SHROOM2 – Shroom family member 2, Chlorocebus sabaeus

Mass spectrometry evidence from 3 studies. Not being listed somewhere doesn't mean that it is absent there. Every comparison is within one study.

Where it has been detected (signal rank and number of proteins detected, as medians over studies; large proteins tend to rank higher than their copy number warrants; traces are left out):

- COS-7 cells — #2500 of 7900 (1 study)
- Vero E6 cells (Chlorocebus sabaeus with Severe acute respiratory syndrome coronavirus 2) — #3200 of 5200 (2 studies, 2800 to 3600)
- Vero E6 cells — #3500 of 6100 (1 study)